Arabidopsis thaliana UGT84A4, UDP-glycosyltransferase 84A4

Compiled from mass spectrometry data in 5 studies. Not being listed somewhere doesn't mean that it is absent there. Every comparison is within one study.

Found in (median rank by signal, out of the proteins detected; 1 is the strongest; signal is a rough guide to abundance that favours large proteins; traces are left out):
• leaf epidermis  no. 2000 of 3700 (1 study)
• root  no. 3300 of 6200 (2 studies, 2100 to 4400)
• seedling  no. 4000 of 6100 (1 study)

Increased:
• Arabidopsis thaliana Col-0 plants; nitrogen starvation vs control with nitrogen: 19-fold (n=4)
• Arabidopsis thaliana plants; nitrogen starvation vs control with nitrogen, in atg5 knockout: 2.5-fold (n=4)
• Arabidopsis thaliana plants; nitrogen starvation vs control with nitrogen, in atg7 knockout: 16-fold (n=4)
• Arabidopsis thaliana plants; nitrogen starvation vs control with nitrogen, in atg8 nine-gene mutant: 3.9-fold (n=4)